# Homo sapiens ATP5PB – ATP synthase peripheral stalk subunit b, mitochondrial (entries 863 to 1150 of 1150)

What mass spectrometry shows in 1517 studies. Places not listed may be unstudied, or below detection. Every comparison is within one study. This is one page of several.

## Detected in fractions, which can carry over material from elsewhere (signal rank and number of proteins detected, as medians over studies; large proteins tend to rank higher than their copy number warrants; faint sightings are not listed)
HEK293T cells, mitochondria  #67 of 2800 (3 studies, 55 to 220)
lung adenocarcinoma cell lines, membranes  #60 of 2200 (1 study)
U2OS cells, mitochondria-enriched membranes  #80 of 3900 (1 study)
MDS-L cells, nucleus  #65 of 2400 (1 study)
HCT116 cells, mitochondria  #58 of 1900 (2 studies, 27 to 90)
substantia nigra, synaptosomes  #45 of 1100 (1 study)
U2OS cells, mitochondrial membranes  #90 of 3600 (1 study)
fibroblasts, mitochondria-enriched membranes  #93 of 3100 (1 study)
MCF7 cells, membrane and organelle fraction  #75 of 1800 (1 study)
retina, RIPA buffer extract  #120 of 4600 (1 study)
skeletal muscle, mitochondria-enriched fraction  #61 of 1100 (1 study)
apoptotic bodies, extracellular vesicles  #100 of 2200 (1 study)
rhabdomyosarcoma cells, membranes  #150 of 4500 (1 study)
pancreatic cancer cell lines, nucleus  #130 of 2800 (1 study)
K562 cells, mitochondria  #150 of 3100 (1 study)
cerebral cortex, synaptosomes  #81 of 840 (1 study)
IMR-5 cells, plasma membrane  #190 of 4500 (1 study)
SHEP21N cells, membranes  #160 of 3200 (1 study)
SH-SY5Y cells, extracellular neuromelanin-like granules  #130 of 1900 (1 study)
RT4 cells, amyloid fraction  #110 of 1300 (1 study)
HEK293 cells, mitochondria  #170 of 2900 (7 studies, 94 to 360)
angular gyrus, Sarkosyl-soluble fraction  #210 of 4000 (1 study)
NCCIT cells, membranes  #190 of 3400 (1 study)
SK-N-BE(2)-C cells, plasma membrane  #240 of 4900 (1 study)
retinal pigment epithelium, mitochondria-enriched fraction  #220 of 4100 (1 study)
liver, microsomes  #220 of 3800 (1 study)
SH-SY5Y cells, mitochondria  #200 of 3000 (1 study)
liver, low-speed pellet  #220 of 3600 (1 study)
middle frontal gyrus, membranes  #160 of 1700 (1 study)
cerebral cortex, microvessels  #300 of 6100 (1 study)
cerebral cortex, synaptoneurosomes  #290 of 5400 (1 study)
fetal cortex cerebroids, soluble ECM fraction  #210 of 2800 (1 study)
IMR-90 cells, soluble fraction  #340 of 7100 (1 study)
HCT116 cells, membranes  #230 of 3100 (2 studies, 170 to 280)
P493-6 cells, membranes  #220 of 2700 (1 study)
SH-SY5Y cells, plasma membrane  #280 of 4600 (1 study)
melanoma cells, 40S ribosomal subunits  #90 of 460 (1 study)
K562 cells, mitochondria soluble fraction  #200 of 2200 (1 study)
MRC-5 cells, membranes  #230 of 2800 (1 study)
MIA PaCa-2 cells, membranes  #210 of 2300 (1 study)
hippocampus, RIPA buffer extract  #290 of 4200 (1 study)
activated naive B cells, membranes  #76 of 290 (1 study)
PC-3 cells, membranes  #310 of 4600 (1 study)
NCI-H358 cells in decellularized lung scaffold, extracellular matrix extract (Homo sapiens with Rattus norvegicus)  #260 of 3000 (1 study)
SK-BR-3 cells, membranes  #240 of 2500 (1 study)
U2OS cells, mitochondria  #230 of 2100 (1 study)
16HBE14o- cells, microvesicles  #310 of 3800 (1 study)
MOLM-13 cells, mitochondria  #240 of 2100 (1 study)
brain, extracellular matrix  #190 of 1200 (1 study)
engineered vascular tissue, soluble extract  #480 of 8100 (1 study)
myoblasts, membranes  #300 of 3000 (1 study)
Kelly cells, plasma membrane  #320 of 3400 (1 study)
adipocytes, mitochondria  #250 of 2000 (1 study)
retina, lysis buffer extract  #380 of 4400 (1 study)
LAPC-4 cells, extracellular vesicles  #430 of 5600 (1 study)
BEAS-2B cells, cytoplasm  #360 of 3800 (1 study)
skin, amyloid fibril extract  #250 of 1900 (1 study)
dermal fibroblasts, extracellular matrix  #220 of 1400 (1 study)
neuroblastoma xenograft, plasma membrane  #380 of 4300 (1 study)
HT-1197 cells, amyloid fraction  #230 of 1500 (1 study)
spinal cord, synaptoneurosomes  #450 of 5500 (1 study)
Caco-2 cells, membranes  #310 of 2600 (1 study)
trophectoderm stem cells, nanovesicles  #280 of 2100 (1 study)
kidney organoids, cellular fraction  #400 of 4100 (1 study)
fetal cortex cerebroids, insoluble extracellular matrix fraction  #320 of 2500 (1 study)
foreskin fibroblasts, cytoplasm  #500 of 5900 (1 study)
PNT2 cells, membranes  #360 of 3000 (1 study)
NLF cells, plasma membrane  #460 of 4300 (1 study)
RPMI 8226 cells, cell surface  #380 of 2900 (2 studies, 330 to 430)
SK-N-AS cells, plasma membrane  #480 of 4400 (1 study)
IMR-90 cells, lysosomes  #270 of 1300 (1 study)
BLaER1 cells, chromatin  #510 of 4800 (1 study)
HEK293 cells, exported nanoparticle-condensate complexes  #370 of 2500 (1 study)
L363 cells, cell surface  #400 of 3000 (1 study)
NCI-H358 tumoroids, extracellular matrix extract  #380 of 2500 (1 study)
substantia nigra pars compacta, neuromelanin granules  #260 of 1200 (1 study)
K562 cells, NP-40-soluble fraction  #570 of 5400 (1 study)
HAP1 cells, nucleus  #380 of 2400 (1 study)
myeloma plasma cells, cell surface  #350 of 2000 (1 study)
iPSC-derived cardiac fibroblast matrix, decellularized extracellular matrix  #610 of 5700 (1 study)
kidney organoids, extracellular matrix  #480 of 3500 (1 study)
AMO-1 cells, cell surface  #420 of 2600 (3 studies, 200 to 670)
HCT116 cells, nucleus  #480 of 3500 (3 studies, 330 to 660)
umbilical vein endothelial cells, mitochondria (Homo sapiens with Acinetobacter baumannii)  #420 of 2600 (1 study)
T128 cells, cell surface  #440 of 2800 (1 study)
MRC-5 cells, extracellular vesicles  #240 of 830 (1 study)
pancreatic cancer cell lines, cell surface  #510 of 3600 (1 study)
iPSC-derived cortical neurons, insoluble fraction  #500 of 3200 (1 study)
DOK cells, migrasomes  #420 of 2300 (1 study)
adipocytes, extracellular vesicles  #270 of 920 (1 study)
kidney tubulointerstitium, extracellular matrix-enriched fraction  #360 of 1500 (1 study)
substantia nigra, neuromelanin granules  #390 of 1800 (1 study)
Jurkat cells, nucleus  #410 of 1900 (1 study)
brain, sarkosyl-insoluble fraction  #460 of 2500 (1 study)
lung, soluble fraction  #450 of 2300 (1 study)
blood plasma, extracellular vesicles  #500 of 2700 (2 studies, 330 to 670)
angular gyrus, sarkosyl-insoluble fraction  #840 of 7500 (1 study)
engineered vascular tissue, ECM-enriched extract (guanidine)  #870 of 7800 (1 study)
THP-1 macrophages, lipid droplets  #400 of 1600 (1 study)
virions (Human betaherpesvirus 5 with Homo sapiens)  #530 of 2800 (1 study)
NBL-S cells, plasma membrane  #710 of 4800 (1 study)
KE-37 cells, centrosomes  #570 of 3000 (1 study)
HEK293T cells, lysosomes  #550 of 2700 (1 study)
liver, RIPA-soluble fraction  #500 of 2200 (1 study)
HEK293 cells, soluble fraction  #700 of 4300 (1 study)
hippocampus, lysis buffer extract  #700 of 4300 (1 study)
HEK293 cells, nucleoplasm  #630 of 3400 (1 study)
IMR-90 cells, insoluble fraction  #930 of 7300 (1 study)
stomach, ultrafiltrate below 10 kDa  #470 of 1700 (1 study)
MCF-7 cells, extracellular vesicles  #550 of 2100 (1 study)
HCT116 cells, cytoplasm  #640 of 2700 (1 study)
SH-SY5Y cells, cell surface  #590 of 2300 (1 study)
HEK293T cells, FUS droplets  #600 of 2400 (1 study)
fibroblasts, organelles  #1000 of 6700 (1 study)
K562 cells, lysosomes  #800 of 3700 (1 study)
ARH-77 cells, cell surface  #690 of 2500 (1 study)
virions (Zaire ebolavirus with Homo sapiens)  #800 of 3300 (1 study)
EBV B lymphoblastoid cells, cell surface  #730 of 2700 (1 study)
fibroblasts, organelles (Homo sapiens with Murine respirovirus)  #1100 of 6700 (1 study)
RS4;11 cells, cell surface  #740 of 2600 (1 study)
16HBE14o- cells, microvesicles (Homo sapiens with Mycobacteroides abscessus)  #990 of 4500 (1 study)
white matter, extracellular vesicles  #870 of 3500 (1 study)
NGP cells, plasma membrane  #1100 of 5500 (1 study)
KBM-7 cells, chromatin  #890 of 3200 (1 study)
fibroblasts, nucleus  #1300 of 6600 (1 study)
fibroblasts, nucleus (Homo sapiens with Murine respirovirus)  #1300 of 6600 (1 study)
HEK293T cells, microsomes  #1200 of 5600 (1 study)
metastatic melanoma tissue, extracellular vesicles  #1300 of 6000 (1 study)
vascular smooth muscle cells, extracellular vesicles  #1100 of 3900 (1 study)
Huh7 cells, cytoplasm  #1400 of 5700 (1 study)
MDA-MB-231 cells, nucleus  #1300 of 4600 (1 study)
NB-EBC1 cells, plasma membrane  #1400 of 5000 (1 study)
RPE1 cells, chromatin  #1400 of 4600 (1 study)
A549 cells, late endosomes (Homo sapiens with Influenza A virus)  #2100 of 7200 (1 study)

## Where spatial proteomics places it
mitochondrion  U2OS cells, Flp-In 293 cells, MRC-5 cells, fibroblasts, HEK293 cells, SGBS adipocytes, THP-1 cells, iNeurons, iPSC-CMs, CFBE41o- cells, A549 cells

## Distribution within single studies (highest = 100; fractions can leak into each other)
hepatocytes 100, Kupffer cells 42, hepatic stellate cells 20, liver sinusoidal endothelial cells 13
BV-173 cells cell surface 100, RS4;11 cells cell surface 97, EBV B lymphoblastoid cells cell surface 91, SEM cells cell surface 87, down to BEL-1 cells cell surface 35
HL-60 cells 100, Kasumi-1 cells 82, OCI-AML5 cells 71, MV4-11 cells 67, down to UT-7 cells 27
SK-MEL-1 cells 100, RPMI-7951 cells 72, SH-4 cells 61, A375 cells 55, down to G-361 cells 48
TT cells 100, KYSE-270 cells 40, COR-L24 cells 27, SU.86.86 cells 21
fractions of trophectoderm stem cells: nanovesicles 100, whole 10
HepG2 cells 100, HuH-1 cells 70, HuH-6 cells 64, Huh7 cells 60, down to PH5CH hepatocytes 37
MIA PaCa-2 cells 100, AsPC-1 cells 72, Panc 10.05 cells 69, PANC-1 cells 44, down to SW1990 cells 19
HepG2 cells 100, HuH-1 cells 70, Huh-6 cells 64, Huh7 cells 60, down to PH5CM-LTb1 cells 21
OVSAHO cells 100, A2780 cells 72, SK-OV-3 cells 63, CaOV3 cells 59, down to ES-2 cells 38
bone marrow reticulocytes 100
MCF10A cells 100, BT-549 cells 27, MDA-MB-231 cells 15
fractions of HEK293T cells: whole 100, microsomes 41, REEP5-positive ER membrane vesicles 37
fractions of HEK293T cells: whole 100, microsomes 39, SEC61b-positive ER membrane vesicles 36
fractions of MDA-MB-231 cells: motile vesicles 100, blebbisomes 70, large extracellular vesicles 40, small extracellular vesicles 1

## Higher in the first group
human A549-ACE2 cells; tubercidin vs DMSO, SARS-CoV-2 infected: 1.6× (n=4)
extracellular vesicles isolated from human amniotic fluid; term vs second trimester gestation: 11× (n=6)
human ASC/TERT1 adipose-derived mesenchymal stem cells carrying an empty vector; osteogenic induction for 14 days vs growth medium (day 0), mock control cells: 2.1× (n=3)
sorted CD14++CD16- classical blood monocytes of adults; ARDS vs healthy control: 2.2× (n=4)
human bone marrow-derived mesenchymal stromal cells expanded in culture; adipogenic differentiation (14 days) vs undifferentiated: 2.2× (n=5)
human CHLA-25 Ewing sarcoma cells with doxycycline-inducible EWSR1-ERG shRNA; doxycycline-induced EWSR1-ERG knockdown vs untreated: 1.5× (n=3)
cortical neurons differentiated from human induced pluripotent stem cells vs neural progenitor cells differentiated from human induced pluripotent stem cells; neurons vs neural progenitor cells: 1.9× (n=6)
10-week cortical organoids differentiated from human induced pluripotent stem cells vs human induced pluripotent stem cells (UCLiOO017-A-1 line); cortical organoids (IDMA medium) vs undifferentiated iPSCs: 3.3× (n=3)
10-week cortical organoids differentiated from human induced pluripotent stem cells vs human induced pluripotent stem cells (UCLiOO017-A-1 line); cortical organoids (BrainPhys medium) vs undifferentiated iPSCs: 5.1× (n=3)
normal human dermal fibroblasts cultured in vitro; conversion into adipocyte-like cells vs non-converted fibroblasts: 1.6× (n=6)
human neocortex-derived neuroepithelial stem cell cultures; 60 days of differentiation vs undifferentiated stem cells: 2.2× (n=3)
human neocortex-derived neuroepithelial stem cell cultures; 90 days of differentiation vs undifferentiated stem cells: 2.6× (n=3)
human neocortex-derived neuroepithelial stem cell cultures; 120 days of differentiation vs undifferentiated stem cells: 4.3× (n=2)
adipocytes differentiated in culture from stromal vascular fraction cells of human subcutaneous adipose tissue; rosiglitazone vs solvent control: 3.1× (n=7)
esophageal biopsies from humans; Barrett's esophagus vs normal esophagus: 2.8× (n=5)
human HEK293 cells; MFN2-FLAG re-expression vs MFN2 knockout: 1.8× (n=5)
human HEK293T cells; MG132 vs DMSO in cysteine-free medium: 2.3× (n=4)
differentiated human HepaRG hepatocyte-like cells; high-dose deoxynivalenol vs DMSO vehicle: 1.5× (n=4)
human induced pluripotent stem cells undergoing hepatogenic differentiation; day 12 of HC3X differentiation vs day 0 undifferentiated: 1.8× (n=4)
human induced pluripotent stem cells undergoing hepatogenic differentiation; day 20 of HC3X differentiation vs day 0 undifferentiated: 2.2× (n=4)
human Huh7 hepatoma cells; MERS-CoV infection (24 h) vs mock: 1.4× (n=3)
NP-40-insoluble fraction of human IMR90 lung fibroblasts; replicative senescent vs proliferative, both ATP-supplemented: 1.9× (n=4)
proliferative early-passage human IMR90 lung fibroblasts; Inflachromene (5 days) vs untreated: 1.8× (n=3)
human hiPSC-derived Ngn2-induced neurons vs human hiPSCs; Ngn2-induced neurons (18 days) vs hiPSCs: 1.9× (n=2)
day-12 induced neurons derived from human H9 embryonic stem cells; Torin vs untreated, in quintuple ER-phagy receptor knockout: 1.3× (n=3)
human iPSC-derived NGN2-induced glial-free excitatory neurons (igNeurons) differentiated from iPSCs; 9 days of differentiation vs undifferentiated iPSCs: 3.5× (n=3)
human iPSC-derived NGN2-induced glial-free excitatory neurons (igNeurons) differentiated from iPSCs; day 40 neurons vs undifferentiated iPSCs: 2.6× (n=3)
human iPSC-derived cells carrying doxycycline-inducible NGN2, cultured feeder-free; day 7 of neuronal induction vs undifferentiated iPSCs: 2× (n=3)
human iPSC-derived cells carrying doxycycline-inducible NGN2, cultured feeder-free; day 14 of neuronal induction vs undifferentiated iPSCs: 2.4× (n=3)
human iPSC-derived cardiomyocytes; day 60 vs day 5 of maturation, wild type: 8.9× (n=3)
human iPSC-derived cardiomyocytes; day 60 vs day 5 of maturation, cTnC D65A mutant: 9.8× (n=3)
human KOLF2.1J iPSCs differentiated into neurons in culture; day 14 of neuronal differentiation vs undifferentiated iPSCs: 1.8× (n=5)
human KOLF2.1J iPSCs differentiated into neurons in culture; day 21 of neuronal differentiation vs undifferentiated iPSCs: 1.8× (n=5)
human KOLF2.1J iPSCs differentiated into neurons in culture; day 28 of neuronal differentiation vs undifferentiated iPSCs: 1.9× (n=5)
human NGN3-inducible iPSC-derived neurons (NGN3m line) differentiated in culture; day 5 vs day 0 of doxycycline-induced NGN3 differentiation: 2.1× (n=3)
human NGN3-inducible iPSC-derived neurons (NGN3m line) differentiated in culture; day 5 vs day 3 of doxycycline-induced NGN3 differentiation: 1.5× (n=3)
human Ff-I01 iPSCs differentiated into hepatocyte-like cells in 2D culture; day 7 of differentiation vs day 0 iPSCs: 1.6× (n=3)
human Ff-I01 iPSCs differentiated into hepatocyte-like cells in 2D culture; day 13 of differentiation vs day 0 iPSCs: 1.7× (n=3)
human Ff-I01 iPSCs differentiated into hepatocyte-like cells in 2D culture; day 17 of differentiation vs day 0 iPSCs: 2.2× (n=2)
human Ff-I01 iPSCs differentiated into hepatocyte-like cells in 2D culture; day 21 of differentiation vs day 0 iPSCs: 1.8× (n=3)
human jejunal enteroids derived from adult stem cells; apical-out suspension culture vs Matrigel culture, both in differentiation medium for 6 days: 1.6× (n=4)
human K562 cells with SNORD98 gene inactivated; PMA vs untreated, in SNORD98-inactivated cells: 1.8× (n=4)
human K562 cells with SNORD91A gene inactivated; PMA vs untreated, in SNORD91A-inactivated cells: 1.6× (n=4)
immortalized human KM155C25 skeletal muscle satellite cells; differentiation day 2 (48 h) vs proliferating myoblasts (day -1): 1.3× (n=3)
immortalized human KM155C25 skeletal muscle satellite cells; differentiation day 3 (72 h) vs proliferating myoblasts (day -1): 1.4× (n=3)
immortalized human KM155C25 skeletal muscle satellite cells; differentiation day 4 (96 h) vs proliferating myoblasts (day -1): 1.5× (n=3)
fresh-frozen tumour tissue from patients with liver or bile duct cancers; hepatocellular carcinoma vs intrahepatic cholangiocarcinoma on normal liver: 2.8× (n=6)
human LM3 hepatocellular carcinoma cells; MALAT1 knockdown vs negative control: 1.7× (n=3)
human MCF7 breast cancer cells; tamoxifen-resistant (TAMR) vs parental, both serum-starved and unstimulated: 1.8× (n=3)
human MDA-MB-231 triple-negative breast cancer cells; cisplatin-resistant vs cisplatin-sensitive: 1.7× (n=3)
human MDA-MB-231 triple-negative breast cancer cells; radioresistant vs parental (radiosensitive): 1.7× (n=3)
human MOLM-14 acute myeloid leukemia cells; 100 nM crenolanib vs DMSO control: 1.4× (n=3)
immortalized human skeletal muscle cells (7304.1 line) in differentiation medium vs immortalized human skeletal muscle cells (7304.1 line) in proliferation medium; differentiation medium vs proliferation medium: 1.7× (n=3)
primary human myotubes differentiated in culture from skeletal muscle myoblasts in serum-free medium; day 10 vs day 1 of differentiation, with IGF1: 1.8× (n=4)
human PANC-1 pancreatic cancer cells; RMC-7977 (168 h) vs DMSO: 1.9× (n=3)
human PaTu-8902 pancreatic cancer cells; 500 nM brequinar (7 days) vs DMSO: 1.3× (n=3)
human PaTu-8988T pancreatic cancer cells; 5 uM brequinar (24 h) vs DMSO: 1.4× (n=3)
human ReNcell neural stem cells differentiated into neurons; day 18 vs day 0 of neuronal induction, 2D culture: 1.5× (n=2)
human ReNcell neural stem cells differentiated into neurons; day 3 vs day 0 of neuronal induction, 3D culture: 1.3× (n=2)
human ReNcell neural stem cells differentiated into neurons; day 8 vs day 0 of neuronal induction, 3D culture: 1.6× (n=2)
human ReNcell neural stem cells differentiated into neurons; day 18 vs day 0 of neuronal induction, 3D culture: 1.7× (n=2)
human SH-SY5Y neuroblastoma cells; differentiation for 10 days vs undifferentiated, wild type: 1.5× (n=3)
vastus lateralis skeletal muscle of adult men; long-term endurance training vs untrained, in men: 1.4× (n=9)
vastus lateralis skeletal muscle of adult women; long-term endurance training vs untrained, in women: 1.4× (n=8)
patient-derived SU-DIPGXIII diffuse midline glioma cells; FB23-2 (8 µM, 24 h) vs DMSO: 2.3× (n=3)
human THP-1 cells; Semliki Forest virus infection vs mock: 1.7× (n=4)
culture supernatant of human THP-1 cells; TNF plus cycloheximide (4 h) vs before treatment: 9.2× (n=4)
culture supernatant of human THP-1 cells; TNF plus cycloheximide (24 h) vs before treatment: 3.7× (n=4)
PMA-differentiated human THP-1 macrophages; MVA infection (12 h) vs mock-infected (12 h): 1.3× (n=2)
PMA-differentiated human THP-1 macrophages vs human THP-1 cells; PMA-differentiated M0 macrophages vs undifferentiated THP-1 monocytes: 2.8× (n=3)

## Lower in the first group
human acute myeloid leukaemia cells; TGS1 knockdown vs control shRNA: 1.8× (n=3)
human BT-549 breast cancer cells vs human MCF-10A breast epithelial cells; BT-549 triple-negative breast cancer cells vs non-tumorigenic MCF-10A cells: 3.6× (n=9)
engineered cardiac microtissues from human embryonic stem cell-derived cardiomyocytes and fibroblasts; hESC-macrophage engraftment vs no macrophages, day 3: 1.5× (n=7)
brain microvessels isolated from post-mortem human cortex; development group (neonates and infants) vs children and adults: 1.6× (n=10)
extracellular vesicles isolated from the interstitium of human colon tissue; colon tumour vs non-tumour mucosa: 2.2× (n=10)
formalin-fixed paraffin-embedded tissue from colorectal cancer patients; primary colorectal cancer tumour vs normal colon tissue: 1.7× (n=16)
colon tissue from colorectal cancer patients; colorectal cancer tumor vs adjacent normal tissue: 1.7× (n=45)
colorectal carcinoma tissue vs colorectal adenoma tissue; colorectal cancer vs adenoma: 1.6× (n=30)
left ventricular heart tissue of humans; Barth syndrome vs non-failing donors: 2.2× (n=13)
human HEK293 cells; MFN2 knockout vs wild type: 1.8× (n=5)
human HEK293 cells; ATP5F1B knockout vs wild type: 36× (n=3)
mitoplasts from human HEK293 cells; ATPAF1, ATPAF2 and FMC1 triple knockout vs wild type: 5.4× (n=2)
hepatic progenitor cells (day 9 of differentiation) derived from human embryonic stem cells; HNF4A DNA-binding domain deletion vs wild type, at day 9: 1.6× (n=4)
immature hepatocytes (day 16 of differentiation) derived from human embryonic stem cells; HNF4A DNA-binding domain deletion vs wild type, at day 16: 2.1× (n=4)
human HT-29 colorectal adenocarcinoma cells; 25 µM mitragynine (24 h) vs DMSO vehicle: 2.4× (n=5)
human HT-29 colorectal adenocarcinoma cells; 50 µM mitragynine (24 h) vs DMSO vehicle: 1.8× (n=5)
human K029A melanoma cells; chronic BRAF-inhibitor resistant vs parental, both DMSO-treated: 1.8× (n=3)
formalin-fixed paraffin-embedded kidney transplant biopsies from patients; polyomavirus BK nephropathy vs stable graft function control: 3.1× (n=5, technical repeats)
kidney organoids differentiated from human induced pluripotent stem cells; day 34 vs day 22 of differentiation: 1.7× (n=3)
liver tissue from patients with hepatocellular carcinoma; hepatocellular carcinoma tumor vs adjacent non-tumor tissue: 2.2× (n=124)
formalin-fixed paraffin-embedded liver tissue from patients with hepatocellular carcinoma; lymphocyte-rich hepatocellular carcinoma vs adjacent normal tissue: 1.7× (n=13)
RIPA-soluble protein fraction of human liver tissue; severe alcohol-related hepatitis vs healthy liver: 1.6× (n=11)
membrane proteins from human lung adenocarcinoma cell lines; CL1-5 cell line vs CL1-0 cell line: 2.2× (n=3)
human MDA-MB-231 triple-negative breast cancer cells; TR-57 (150 nM, 48 h) vs DMSO vehicle: 2.7× (n=11)
human MDA-MB-231 breast cancer cells vs human MCF-10A breast epithelial cells; MDA-MB-231 triple-negative breast cancer cells vs non-tumorigenic MCF-10A cells: 6.5× (n=9)
WHO grade I meningioma tumour tissue from patients; formalin-fixed paraffin-embedded vs fresh frozen preservation: 1.8× (n=8)
extracellular vesicles secreted by human MOLM-14 acute myeloid leukemia cells; 100 nM crenolanib vs DMSO control: 2.3× (n=3)
extracellular vesicles secreted by human MOLM-14 acute myeloid leukemia cells; 10 nM crenolanib plus 50 nM HPI-1 vs DMSO control: 2.2× (n=3)
human high-grade serous ovarian cancer cells; BCL2 inhibitor (72 h) vs DMSO: 1.6× (n=3)
formalin-fixed paraffin-embedded pancreas tissue from people; pancreatic ductal adenocarcinoma vs normal: 1.6× (n=9)
human induced pluripotent stem cell-derived retinal pigment epithelium monolayers; 48 h after enzymatic dissociation vs undissociated monolayer: 1.5× (n=3)
human RPTEC/TERT1 renal proximal tubular epithelial cells; FLCN knockout vs FLCN wild-type: 1.5× (n=3)
full-thickness skin biopsies from leg wounds of healthy older adults; 7 days after wounding vs 1 day after wounding: 1.3× (n=14)
human SKOV3-IP1 ovarian cancer cells; 500 nM decitabine vs untreated: 1.5× (n=3)
sonicate fluid from arthroplasty components removed at revision surgery from people; periprosthetic joint infection vs non-infectious arthroplasty failure: 2.5× (n=24)

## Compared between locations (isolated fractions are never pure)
Homo sapiens; primary adipocytes vs stromal vascular fraction: 1.8× higher (n=7)
extracellular vesicles isolated by density gradient from postmortem brain tissue of individuals with Alzheimer's disease; density fraction 4 (endo-lysosomal-enriched EVs) vs fraction 1 (plasma membrane-enriched EVs): 2.6× higher (n=8)
extracellular vesicles isolated by density gradient from postmortem brain tissue of individuals with Alzheimer's disease; density fraction 7 (mitochondria-enriched EVs) vs fraction 4 (endo-lysosomal-enriched EVs): 12× higher (n=8)
extracellular vesicles isolated by density gradient from postmortem brain tissue of individuals with Alzheimer's disease; density fraction 8 vs fraction 1: 35× higher (n=5)
Homo sapiens; artery vs adjacent parenchyma, non-demented control: 2.1× lower (n=4)
cortical brain tissue of healthy adult humans; isolated cerebral vessels vs bulk cortical tissue: 5.7× higher (n=4)
Homo sapiens cultured cells; nucleus vs cytoplasm in mock-infected cells: 7.2× lower (n=4)
Homo sapiens; cultured fibroblasts vs cultured keratinocytes: 2.5× lower (n=5)
laser-capture microdissected formalin-fixed lung tissue from humans; epithelium overlying fibroblastic foci vs IPF alveoli: 1.7× higher (n=11)
Homo sapiens; fibroblastic focus vs adjacent alveoli: 1.5× lower (n=6)
laser-capture microdissected formalin-fixed lung tissue from humans; fibroblastic foci vs IPF alveoli: 1.9× higher (n=12)
Homo sapiens foreskin fibroblasts; nuclear vs cytoplasmic fraction, mock-infected: 6.4× lower (n=3)
Homo sapiens HEK293F cells; nuclear fraction vs cytoplasmic fraction: 2.4× higher (n=4)
human HEK293T cells expressing cleavable epitope-tagged REEP5; microsomes vs cell lysate: 2.5× lower (n=3)
human HEK293T cells expressing cleavable epitope-tagged SEC61b; microsomes vs cell lysate: 2.8× lower (n=3)
Homo sapiens; hepatic stellate cells vs hepatocytes: 4.9× lower (n=3)
Homo sapiens; HepG2 cells vs PH5CH hepatocytes: 2.7× higher (n=3)
Homo sapiens; KURAMOCHI vs OVSAHO cells: 1.9× lower (n=6)
Homo sapiens; liver sinusoidal endothelial cells vs hepatocytes: 7.4× lower (n=3)
extracellular vesicles from human MDA-MB-231 breast cancer cells; MoVes vs small EVs: 300× higher (n=3)
Homo sapiens; monocytes vs CD8+ T cells: 1.5× higher (n=4)
Homo sapiens; hSYN1::dTomato+ neurons vs SOX2::EGFP+ progenitors at day 40: 1.5× higher (n=3)
Homo sapiens; hSYN1::dTomato+ neurons vs SOX2::EGFP+ progenitors at day 60: 1.4× higher (n=3)
Homo sapiens; hSYN1::dTomato+ neurons vs SOX2::EGFP+ progenitors at day 90: 1.3× higher (n=3)
Homo sapiens; PC3 vs 22RV1 cells, both vehicle controls in full medium: 2.1× lower (n=2)
Homo sapiens prefrontal cortex; large EVs vs small EVs, both from non-demented controls: 2.9× higher (n=3, technical repeats)
Homo sapiens skeletal muscle; type II vs type I fibers, before training: 1.5× lower (n=12)
Homo sapiens; skull vs pelvis: 1.7× lower (n=15)
human SW480 colorectal cancer cells; small extracellular vesicles vs cell lysate: quantified only in SW480 lysate (n=3)
human SW620 colorectal cancer cells; small membrane-bound remnants vs cell lysate: 4.7× lower (n=3)
laser-microdissected formalin-fixed post-mortem human brain tissue; white matter vs cortex in control brain: 2.7× lower (n=3)

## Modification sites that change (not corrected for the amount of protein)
K162 GlyGly(K) remnant of ubiquitin and ISG15 conjugation (P24539): lipid droplets isolated from oleic acid-treated, Mycobacterium tuberculosis-infected human THP-1 macrophages; ISG15 knockdown vs control: 3.5× lower (n=3)
K238 acetylation (P24539): human HAP1 cells; HDAC3 knockout with catalytically inactive HDAC3 vs wild type: 1.3× lower (n=3)